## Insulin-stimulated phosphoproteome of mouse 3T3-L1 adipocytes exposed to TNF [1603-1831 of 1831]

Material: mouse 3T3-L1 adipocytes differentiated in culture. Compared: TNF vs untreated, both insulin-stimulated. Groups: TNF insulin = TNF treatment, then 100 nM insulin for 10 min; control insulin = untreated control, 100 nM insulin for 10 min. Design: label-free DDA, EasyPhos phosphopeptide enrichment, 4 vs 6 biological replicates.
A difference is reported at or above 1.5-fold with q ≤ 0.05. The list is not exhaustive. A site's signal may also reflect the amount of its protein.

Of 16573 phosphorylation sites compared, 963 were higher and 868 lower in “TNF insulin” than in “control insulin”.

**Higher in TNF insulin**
WASH complex subunit 2 (Washc2 S747) [Q6PGL7]: 1.6-fold, 4/4 agree; Myristoylated alanine-rich C-kinase substrate (Marcks S246) [P26645]: 1.6-fold, 4/4 agree; AMSH-like protease (Stambpl1 S242) [Q76N33]: 1.6-fold, 4/4 agree; Bridge-like lipid transfer protein family member 3B (Bltp3b S418) [A2RSJ4]: 1.6-fold, 4/4 agree; Transmembrane and coiled-coil domains protein 1 (Tmcc1 S134) [Q69ZZ6]: 1.6-fold, 4/4 agree; Pericentriolar material 1 protein (Pcm1 S1855) [Q9R0L6]: 1.6-fold, 4/4 agree; D-glucuronyl C5-epimerase (Glce S73) [Q9EPS3]: 1.6-fold, 4/4 agree; Microtubule-associated protein 4 (Map4 T847) [P27546]: 1.6-fold, 4/4 agree; Catenin delta-1 (Ctnnd1 S252) [P30999]: 1.6-fold, 4/4 agree.
Serine/threonine-protein kinase PAK 4 (Pak4 S181) [Q8BTW9]: 1.6-fold, 4/4 agree; Protein bicaudal C homolog 1 (Bicc1 S614) [Q99MQ1]: 1.6-fold, 4/4 agree; Centrosome-associated protein 350 (Cep350 S1812) [E9Q309]: 1.6-fold, 4/4 agree; Kinesin light chain 1 (Klc1 S520 and/or S523) [O88447]: 1.6-fold, 4/4 agree; Transcription factor ETV6 (Etv6 S22) [P97360]: 1.6-fold, 4/4 agree; Heterogeneous nuclear ribonucleoprotein A1 (Hnrnpa1 S95) [P49312]: 1.6-fold, 4/4 agree; Catenin delta-1 (Ctnnd1 S268) [P30999]: 1.6-fold, 4/4 agree; Cyclin-dependent kinase inhibitor 1 (Cdkn1a S78) [P39689]: 1.6-fold, 4/4 agree; RNA-binding protein 3 (Rbm3 S133) [O89086]: 1.6-fold, 4/4 agree.
Charged multivesicular body protein 1a (Chmp1a S182) [Q921W0]: 1.6-fold, 4/4 agree; Echinoderm microtubule-associated protein-like 4 (Eml4 S146) [Q3UMY5]: 1.6-fold, 4/4 agree; Microtubule-associated protein 1A (Map1a S981) [Q9QYR6]: 1.6-fold, 4/4 agree; Erbin (Erbin S600) [Q80TH2]: 1.6-fold, 4/4 agree; AHNAK nucleoprotein (Ahnak S5536) [E9Q616]: 1.6-fold, 4/4 agree; Cdc42 effector protein 4 (Cdc42ep4 S140) [Q9JM96]: 1.6-fold, 4/4 agree; Cingulin-like protein 1 (Cgnl1 S284) [Q6AW69]: 1.6-fold, 4/4 agree; Tight junction-associated protein 1 (Tjap1 S442) [Q9DCD5]: 1.6-fold, 4/4 agree; Nuclear receptor coactivator 3 (Ncoa3 S720) [O09000]: 1.6-fold, 4/4 agree.
Golgi integral membrane protein 4 (Golim4 S272) [Q8BXA1]: 1.6-fold, 4/4 agree; Serine/arginine repetitive matrix protein 2 (Srrm2 S2656) [Q8BTI8]: 1.6-fold, 4/4 agree; Rho guanine nucleotide exchange factor 17 (Arhgef17 T692) [Q80U35]: 1.6-fold, 4/4 agree; Eukaryotic translation initiation factor 4E transporter (Eif4enif1 S137) [Q9EST3]: 1.6-fold, 4/4 agree; Teneurin-4 (Tenm4 S196) [Q3UHK6]: 1.6-fold, 4/4 agree; Elongation factor 1-delta (Eef1d S133) [P57776]: 1.6-fold, 4/4 agree; Leucine zipper putative tumor suppressor 2 (Lzts2 S572) [Q91YU6]: 1.6-fold, 4/4 agree; Coiled-coil domain-containing protein 186 (Ccdc186 S745) [Q8C9S4]: 1.6-fold, 4/4 agree; Filamin-B (Flnb S2478) [Q80X90]: 1.6-fold, 4/4 agree.
Centrosomal protein of 170 kDa protein B (Cep170b S478) [Q80U49]: 1.6-fold, 3/3 agree; Tyrosine-protein phosphatase non-receptor type 12 (Ptpn12 S734) [P35831]: 1.6-fold, 4/4 agree; Cdc42-interacting protein 4 (Trip10 S296) [Q8CJ53]: 1.6-fold, 4/4 agree; WASH complex subunit 2 (Washc2 S1333) [Q6PGL7]: 1.6-fold, 4/4 agree; Nucleosome assembly protein 1-like 1 (Nap1l1 S10) [P28656]: 1.6-fold, 4/4 agree; Microtubule-associated protein 4 (Map4 S914) [P27546]: 1.6-fold, 4/4 agree; Pericentriolar material 1 protein (Pcm1 S644) [Q9R0L6]: 1.6-fold, 4/4 agree; Coiled-coil domain-containing protein 86 (Ccdc86 S253) [Q9JJ89]: 1.6-fold, 4/4 agree; UBX domain-containing protein 7 (Ubxn7 S373) [Q6P5G6]: 1.6-fold, 4/4 agree.
Calcium/calmodulin-dependent protein kinase kinase 2 (Camkk2 S495) [Q8C078]: 1.6-fold, 4/4 agree; HIRA-interacting protein 3 (Hirip3 S80) [Q8BLH7]: 1.6-fold, 4/4 agree; Pleckstrin homology-like domain family B member 1 (Phldb1 T518) [Q6PDH0]: 1.6-fold, 4/4 agree; Arf-GAP with SH3 domain, ANK repeat and PH domain-containing protein 3 (Asap3 S786) [Q5U464]: 1.6-fold, 4/4 agree; High mobility group nucleosome-binding domain-containing protein 3 (Hmgn3 S78) [Q9DCB1]: 1.6-fold, 4/4 agree; Tensin-3 (Tns3 S752) [Q5SSZ5]: 1.6-fold, 4/4 agree; Nuclear ubiquitous casein and cyclin-dependent kinase substrate 1 (Nucks1 S214) [Q80XU3]: 1.6-fold, 4/4 agree; Single stranded DNA binding protein 4 (Ssbp4 S320) [Q3U4B1]: 1.6-fold, 4/4 agree; Transcription intermediary factor 1-beta (Trim28 S784) [Q62318]: 1.6-fold, 4/4 agree.
Pleckstrin homology-like domain family B member 2 (Phldb2 S411) [Q8K1N2]: 1.6-fold, 4/4 agree; Catenin delta-1 (Ctnnd1 S920) [P30999]: 1.6-fold, 4/4 agree; AHNAK nucleoprotein (Ahnak S893) [E9Q616]: 1.6-fold, 4/4 agree; Large ribosomal subunit protein eL18 (Rpl18 S130) [P35980]: 1.6-fold, 4/4 agree; Acyl-CoA-binding protein (Dbi S2) [P31786]: 1.6-fold, 4/4 agree; Rho guanine nucleotide exchange factor 17 (Arhgef17 T695) [Q80U35]: 1.6-fold, 4/4 agree; Cdc42 effector protein 4 (Cdc42ep4 S136) [Q9JM96]: 1.6-fold, 4/4 agree; Forkhead box protein K1 (Foxk1 S199 and/or S209) [P42128]: 1.6-fold, 4/4 agree; Microtubule-associated protein 4 (Map4 S1046) [P27546]: 1.6-fold, 4/4 agree.
Serine/arginine-rich splicing factor 5 (Srsf5 S247) [O35326]: 1.6-fold, 4/4 agree; Leucine-rich repeat flightless-interacting protein 2 (Lrrfip2 S111) [Q91WK0]: 1.6-fold, 4/4 agree; RWD domain-containing protein 4 (Rwdd4 S28) [Q9CPR1]: 1.6-fold, 4/4 agree; Transcriptional activator GLI3 (Gli3 S93) [Q61602]: 1.6-fold, 4/4 agree; Zinc finger protein 532 (Znf532 S313) [Q6NXK2]: 1.6-fold, 4/4 agree; Elongation factor 1-beta (Eef1b S106) [O70251]: 1.6-fold, 4/4 agree; Zinc finger CCCH domain-containing protein 18 (Zc3h18 T62) [Q0P678]: 1.6-fold, 4/4 agree; DNA-binding protein Rfx5 (Rfx5 S184) [Q9JL61]: 1.6-fold, 4/4 agree; General transcription factor IIF subunit 1 (Gtf2f1 S433) [Q3THK3]: 1.6-fold, 4/4 agree.
RING1 and YY1-binding protein (Rybp S99) [Q8CCI5]: 1.6-fold, 4/4 agree; RAB6-interacting golgin (Gorab S82) [Q8BRM2]: 1.6-fold, 4/4 agree; Sorting nexin-1 (Snx1 S117) [Q9WV80]: 1.6-fold, 4/4 agree; Inositol-3-phosphate synthase 1 (Isyna1 S524) [Q9JHU9]: 1.6-fold, 4/4 agree; NHS-like protein 3 (Nhsl3 S909) [A2A7S8]: 1.6-fold, 4/4 agree; Astrocytic phosphoprotein PEA-15 (Pea15 S61) [Q62048]: 1.6-fold, 4/4 agree; Hepatoma-derived growth factor-related protein 2 (Hdgfl2 S620) [Q3UMU9]: 1.6-fold, 4/4 agree; Vimentin (Vim S214) [P20152]: 1.6-fold, 4/4 agree; Zinc finger protein 37 (Zfp37 S590) [P17141]: 1.6-fold, 4/4 agree.
Pericentriolar material 1 protein (Pcm1 S645) [Q9R0L6]: 1.6-fold, 4/4 agree; Fibrillin-1 (Fbn1 S2704) [Q61554]: 1.6-fold, 4/4 agree; TATA element modulatory factor (Tmf1 S340) [B9EKI3]: 1.6-fold, 4/4 agree; Biorientation of chromosomes in cell division protein 1-like 1 (Bod1l S2751) [E9Q6J5]: 1.6-fold, 4/4 agree; Inactive tyrosine-protein kinase PEAK1 (Peak1 S282) [Q69Z38]: 1.6-fold, 4/4 agree; Cdc42-interacting protein 4 (Trip10 S299) [Q8CJ53]: 1.6-fold, 4/4 agree; Serine/arginine-rich splicing factor 5 (Srsf5 S250) [O35326]: 1.6-fold, 4/4 agree; Piezo-type mechanosensitive ion channel component 1 (Piezo1 S1646) [E2JF22]: 1.6-fold, 4/4 agree; Vesicle-associated membrane protein 4 (Vamp4 S88 and/or S90) [O70480]: 1.6-fold, 4/4 agree.
Rho guanine nucleotide exchange factor 17 (Arhgef17 S486) [Q80U35]: 1.6-fold, 4/4 agree; Hepatoma-derived growth factor-related protein 2 (Hdgfl2 S366 and/or S367) [Q3UMU9]: 1.6-fold, 4/4 agree; Pleckstrin homology-like domain family B member 2 (Phldb2 T400) [Q8K1N2]: 1.6-fold, 4/4 agree; Transcriptional coactivator YAP1 (Yap1 S274) [P46938]: 1.6-fold, 4/4 agree; Bcl-2-associated transcription factor 1 (Bclaf1 S494) [Q8K019]: 1.6-fold, 4/4 agree; MRG/MORF4L-binding protein (Mrgbp S191) [Q9DAT2]: 1.6-fold, 4/4 agree; Destrin (Dstn S3) [Q9R0P5]: 1.6-fold, 4/4 agree; Small ribosomal subunit protein eS28 (Rps28 S23) [P62858]: 1.6-fold, 4/4 agree; Protein chibby homolog 1 (Cby1 S20) [Q9D1C2]: 1.6-fold, 4/4 agree.
mRNA decay activator protein ZFP36L2 (Zfp36l2 S147) [P23949]: 1.6-fold, 4/4 agree; Eukaryotic translation initiation factor 4B (Eif4b S445) [Q8BGD9]: 1.6-fold, 4/4 agree; Protein CASC3 (Casc3 S145) [Q8K3W3]: 1.5-fold, 4/4 agree; Probable ATP-dependent RNA helicase DDX20 (Ddx20 S569) [Q9JJY4]: 1.5-fold, 4/4 agree; Tight junction protein 2 (Tjp2 S1136) [Q9Z0U1]: 1.5-fold, 4/4 agree; E3 ubiquitin-protein ligase Praja-1 (Pja1 S175) [O55176]: 1.5-fold, 4/4 agree; Protein phosphatase 1 regulatory subunit 12C (Ppp1r12c S454) [Q3UMT1]: 1.5-fold, 4/4 agree; Mitogen-activated protein kinase kinase kinase kinase 4 (Map4k4 S629) [P97820]: 1.5-fold, 4/4 agree; Leucine-rich repeat flightless-interacting protein 1 (Lrrfip1 S302) [Q3UZ39]: 1.5-fold, 4/4 agree.
Acidic leucine-rich nuclear phosphoprotein 32 family member B (Anp32b S96) [Q9EST5]: 1.5-fold, 3/3 agree; Forkhead box protein J3 (Foxj3 S223) [Q8BUR3]: 1.5-fold, 4/4 agree; Synaptosomal-associated protein 23 (Snap23 S20) [O09044]: 1.5-fold, 4/4 agree; Neural cell adhesion molecule 1 (Ncam1 S1005) [P13595]: 1.5-fold, 4/4 agree; ELL-associated factor 1 (Eaf1 S165) [Q9D4C5]: 1.5-fold, 4/4 agree; Septin-9 (Septin9 T143) [Q80UG5]: 1.5-fold, 4/4 agree; Single-stranded DNA-binding protein 2 (Ssbp2 T333) [Q9CYZ8]: 1.5-fold, 4/4 agree; Dystonin (Dst S7336) [Q91ZU6]: 1.5-fold, 4/4 agree; Apolipoprotein B receptor (Apobr S484) [Q8VBT6]: 1.5-fold, 4/4 agree.
Pre-mRNA 3'-end-processing factor FIP1 (Fip1l1 S280) [Q9D824]: 1.5-fold, 4/4 agree; Centrosome and spindle pole associated protein 1 (Cspp1 S869) [B2RX88]: 1.5-fold, 4/4 agree; Synergin gamma (Synrg S974) [Q5SV85]: 1.5-fold, 4/4 agree; TATA element modulatory factor (Tmf1 T927) [B9EKI3]: 1.5-fold, 4/4 agree; Deoxynucleoside triphosphate triphosphohydrolase SAMHD1 (Samhd1 T310) [Q60710]: 1.5-fold, 4/4 agree; E3 ubiquitin-protein ligase PDZRN3 (Pdzrn3 S775) [Q69ZS0]: 1.5-fold, 4/4 agree; Protein PRRC2A (Prrc2a S378) [Q7TSC1]: 1.5-fold, 4/4 agree; Trans-Golgi network integral membrane protein 1 (Tgoln1 T239) [Q62313]: 1.5-fold, 4/4 agree; non-specific serine/threonine protein kinase (Gm5157 S117) [A0A087WRH8]: 1.5-fold, 4/4 agree.
Na(+)/H(+) exchange regulatory cofactor NHE-RF1 (Nherf1 S285) [P70441]: 1.5-fold, 4/4 agree; Syntaxin-12 (Stx12 S139) [Q9ER00]: 1.5-fold, 4/4 agree; Serine/threonine-protein kinase Nek1 (Nek1 S618) [P51954]: 1.5-fold, 4/4 agree; Tight junction protein 2 (Tjp2 S960) [Q9Z0U1]: 1.5-fold, 4/4 agree; Dystonin (Dst S7333) [Q91ZU6]: 1.5-fold, 4/4 agree; Reticulon-4 (Rtn4 S109) [Q99P72]: 1.5-fold, 4/4 agree; Serine/arginine-rich splicing factor 5 (Srsf5 S245) [O35326]: 1.5-fold, 4/4 agree; Filamin-B (Flnb S1505) [Q80X90]: 1.5-fold, 4/4 agree; Eukaryotic translation initiation factor 4B (Eif4b S183) [Q8BGD9]: 1.5-fold, 4/4 agree.
Transcription elongation factor A protein 1 (Tcea1 S100) [P10711]: 1.5-fold, 4/4 agree; Pericentriolar material 1 protein (Pcm1 S1766) [Q9R0L6]: 1.5-fold, 4/4 agree; Reticulon-4 (Rtn4 S145) [Q99P72]: 1.5-fold, 4/4 agree; Erbin (Erbin S1171) [Q80TH2]: 1.5-fold, 4/4 agree; Pericentriolar material 1 protein (Pcm1 S1769) [Q9R0L6]: 1.5-fold, 4/4 agree; FERM domain-containing protein 8 (Frmd8 S409) [Q3UFK8]: 1.5-fold, 4/4 agree; Angiomotin-like protein 2 (Amotl2 S184) [Q8K371]: 1.5-fold, 3/3 agree; Erbin (Erbin S599) [Q80TH2]: 1.5-fold, 4/4 agree; Pericentriolar material 1 protein (Pcm1 S870) [Q9R0L6]: 1.5-fold, 4/4 agree.
Microtubule-associated protein 6 (Map6 S905) [Q7TSJ2]: 1.5-fold, 4/4 agree; Pericentriolar material 1 protein (Pcm1 S1729) [Q9R0L6]: 1.5-fold, 4/4 agree; Dystonin (Dst S3894) [Q91ZU6]: 1.5-fold, 4/4 agree; TCF3 fusion partner homolog (Tfpt S167) [Q3U1J1]: 1.5-fold, 4/4 agree; TATA element modulatory factor (Tmf1 S926) [B9EKI3]: 1.5-fold, 4/4 agree; Microtubule-associated protein 4 (Map4 S630) [P27546]: 1.5-fold, 4/4 agree; Biorientation of chromosomes in cell division protein 1-like 1 (Bod1l S2898) [E9Q6J5]: 1.5-fold, 4/4 agree; Biorientation of chromosomes in cell division protein 1-like 1 (Bod1l S1685) [E9Q6J5]: 1.5-fold, 4/4 agree; RNA polymerase II elongation factor ELL2 (Ell2 S501) [Q3UKU1]: 1.5-fold, 4/4 agree.
NGFI-A-binding protein 2 (Nab2 S171) [Q61127]: 1.5-fold, 4/4 agree; Apolipoprotein B receptor (Apobr T464) [Q8VBT6]: 1.5-fold, 4/4 agree; 182 kDa tankyrase-1-binding protein (Tnks1bp1 S1373) [P58871]: 1.5-fold, 4/4 agree; Dedicator of cytokinesis protein 7 (Dock7 S888) [Q8R1A4]: 1.5-fold, 4/4 agree; AP2-associated protein kinase 1 (Aak1 S635) [Q3UHJ0]: 1.5-fold, 4/4 agree; Telomeric repeat-binding factor 2-interacting protein 1 (Terf2ip S200) [Q91VL8]: 1.5-fold, 4/4 agree; Neurabin-2 (Ppp1r9b S192) [Q6R891]: 1.5-fold, 4/4 agree; Nuclear receptor coactivator 7 (Ncoa7 S214) [Q6DFV7]: 1.5-fold, 4/4 agree; WASH complex subunit 2 (Washc2 S986) [Q6PGL7]: 1.5-fold, 4/4 agree.

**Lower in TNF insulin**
Serine and arginine-rich splicing factor 11 (Srsf11 S3) [E9Q6E5]: 1.6-fold, 4/4 agree; E3 SUMO-protein ligase RanBP2 (Ranbp2 T2342) [Q9ERU9]: 1.6-fold, 4/4 agree; Nuclear pore complex protein Nup155 (Nup155 S994) [Q99P88]: 1.6-fold, 4/4 agree; Glycogen synthase kinase-3 alpha (Gsk3a S21) [Q2NL51]: 1.6-fold, 4/4 agree; Protein SON (Son S2047 and/or S2049) [Q9QX47]: 1.6-fold, 4/4 agree; Tensin-1 (Tns1 S1126) [E9Q0S6]: 1.6-fold, 4/4 agree; Kinesin-like protein KIF1B (Kif1b S1057) [Q60575]: 1.6-fold, 4/4 agree; Serine/threonine-protein kinase WNK4 (Wnk4 S1014) [Q80UE6]: 1.5-fold, 4/4 agree; Insulin receptor substrate 1 (Irs1 T441) [P35569]: 1.5-fold, 4/4 agree; Eukaryotic translation initiation factor 4E-binding protein 1 (Eif4ebp1 T45) [Q60876]: 1.5-fold, 4/4 agree; Protein transport protein Sec16A (Sec16a S2058) [E9QAT4]: 1.5-fold, 4/4 agree; SH3 and PX domain-containing protein 2A (Sh3pxd2a S1047) [O89032]: 1.5-fold, 4/4 agree; Fumarylacetoacetase (Fah S84) [P35505]: 1.5-fold, 4/4 agree; Nicotinamide/nicotinic acid mononucleotide adenylyltransferase 1 (Nmnat1 S137) [Q9EPA7]: 1.5-fold, 4/4 agree; Microtubule-associated serine/threonine-protein kinase 2 (Mast2 S149) [Q60592]: 1.5-fold, 4/4 agree; Histone-lysine N-methyltransferase SETD1A (Setd1a T1174) [E9PYH6]: 1.5-fold, 4/4 agree; Protein transport protein Sec16A (Sec16a S2043) [E9QAT4]: 1.5-fold, 4/4 agree.
Transcription factor 7-like 2 (Tcf7l2 S154) [Q924A0]: 1.5-fold, 4/4 agree; Serine/arginine repetitive matrix protein 2 (Srrm2 S1924) [Q8BTI8]: 1.5-fold, 4/4 agree; Serine/arginine repetitive matrix protein 2 (Srrm2 S1927) [Q8BTI8]: 1.5-fold, 4/4 agree; Sphingosine kinase 2 (Sphk2 S379) [Q9JIA7]: 1.5-fold, 4/4 agree; Copper chaperone for superoxide dismutase (Ccs S267) [Q9WU84]: 1.5-fold, 4/4 agree; Pleckstrin homology domain-containing family M member 1 (Plekhm1 S491) [Q7TSI1]: 1.5-fold, 4/4 agree; Inositol hexakisphosphate and diphosphoinositol-pentakisphosphate kinase 1 (Ppip5k1 T958) [A2ARP1]: 1.5-fold, 4/4 agree; KN motif and ankyrin repeat domains 1 (Kank1 S1339) [E9Q238]: 1.5-fold, 4/4 agree; Talin-1 (Tln1 S2040) [P26039]: 1.5-fold, 4/4 agree; FH1/FH2 domain-containing protein 1 (Fhod1 S502) [Q6P9Q4]: 1.5-fold, 4/4 agree; Sorbin and SH3 domain-containing protein 1 (Sorbs1 S1209) [Q62417]: 1.5-fold, 4/4 agree; Homeodomain-interacting protein kinase 2 (Hipk2 Y361) [Q9QZR5]: 1.5-fold, 3/3 agree; Anaphase-promoting complex subunit 1 (Anapc1 S688) [P53995]: 1.5-fold, 4/4 agree; Palmitoyltransferase ZDHHC5 (Zdhhc5 S409 and/or T411) [Q8VDZ4]: 1.5-fold, 4/4 agree; Tensin-1 (Tns1 S1468) [E9Q0S6]: 1.5-fold, 4/4 agree; Cytochrome b-c1 complex subunit 1, mitochondrial (Uqcrc1 S212) [Q9CZ13]: 1.5-fold, 4/4 agree; Serine/arginine repetitive matrix protein 2 (Srrm2 S778) [Q8BTI8]: 1.5-fold, 4/4 agree.
Utrophin (Utrn S933) [E9Q6R7]: 1.5-fold, 4/4 agree; Oxysterol-binding protein 1 (Osbp S191) [Q3B7Z2]: 1.5-fold, 4/4 agree; Proline-rich protein 14 (Prr14 S135) [Q7TPN9]: 1.5-fold, 4/4 agree; KICSTOR complex protein SZT2 (Szt2 S722) [A2A9C3]: 1.5-fold, 4/4 agree; Serine/arginine repetitive matrix protein 2 (Srrm2 S1972) [Q8BTI8]: 1.5-fold, 4/4 agree; Transitional endoplasmic reticulum ATPase (Vcp S748) [Q01853]: 1.5-fold, 4/4 agree; Serine/arginine repetitive matrix protein 2 (Srrm2 T1974) [Q8BTI8]: 1.5-fold, 4/4 agree; Smad nuclear-interacting protein 1 (Snip1 S50) [Q8BIZ6]: 1.5-fold, 4/4 agree; Small ribosomal subunit protein uS17 (Rps11 S74 and/or T78) [P62281]: 1.5-fold, 4/4 agree; Delta-aminolevulinic acid dehydratase (Alad S215) [P10518]: 1.5-fold, 4/4 agree; Protein unc-119 homolog A (Unc119 S37) [Q9Z2R6]: 1.5-fold, 4/4 agree; E3 ubiquitin-protein ligase NEDD4-like (Nedd4l S477) [Q8CFI0]: 1.5-fold, 4/4 agree; DNA ligase 3 (Lig3 S244) [P97386]: 1.5-fold, 4/4 agree; IQ motif and SEC7 domain-containing protein 1 (Iqsec1 S415) [Q8R0S2]: 1.5-fold, 4/4 agree; EH domain-binding protein 1-like protein 1 (Ehbp1l1 S1383) [Q99MS7]: 1.5-fold, 3/3 agree; GATOR1 complex protein DEPDC5 (Depdc5 S1518) [P61460]: 1.5-fold, 4/4 agree; Sperm-associated antigen 7 (Spag7 S202) [Q7TNE3]: 1.5-fold, 4/4 agree.
Inositol hexakisphosphate and diphosphoinositol-pentakisphosphate kinase 1 (Ppip5k1 S1147) [A2ARP1]: 1.5-fold, 4/4 agree; Zinc finger protein 395 (Zfp395 T256) [E9Q5N9]: 1.5-fold, 4/4 agree; Protein unc-119 homolog A (Unc119 S39) [Q9Z2R6]: 1.5-fold, 4/4 agree; Tetratricopeptide repeat protein 7B (Ttc7b S160) [E9Q6P5]: 1.5-fold, 4/4 agree; Activated CDC42 kinase 1 (Tnk2 T618) [O54967]: 1.5-fold, 4/4 agree; CREB-regulated transcription coactivator 2 (Crtc2 S434) [Q3U182]: 1.5-fold, 4/4 agree; Endonuclease/exonuclease/phosphatase family domain-containing protein 1 (Eepd1 S173) [Q3TGW2]: 1.5-fold, 4/4 agree; Tensin-1 (Tns1 T1343) [E9Q0S6]: 1.5-fold, 4/4 agree; Coiled-coil domain containing 170 (Ccdc170 S589) [D3YXL0]: 1.5-fold, 4/4 agree; Tensin-1 (Tns1 S1346) [E9Q0S6]: 1.5-fold, 4/4 agree; Serine/threonine-protein kinase Nek9 (Nek9 S834) [Q8K1R7]: 1.5-fold, 4/4 agree; Nuclear pore complex protein Nup153 (Nup153 S822) [E9Q3G8]: 1.5-fold, 4/4 agree; Dual specificity mitogen-activated protein kinase kinase 2 (Map2k2 S23) [Q63932]: 1.5-fold, 3/3 agree; Lysosomal-trafficking regulator (Lyst S866) [P97412]: 1.5-fold, 4/4 agree; Serine and arginine-rich splicing factor 11 (Srsf11 S394 and/or S396 and/or S398) [E9Q6E5]: 1.5-fold, 4/4 agree; Malate dehydrogenase, mitochondrial (Mdh2 S51) [P08249]: 1.5-fold, 4/4 agree.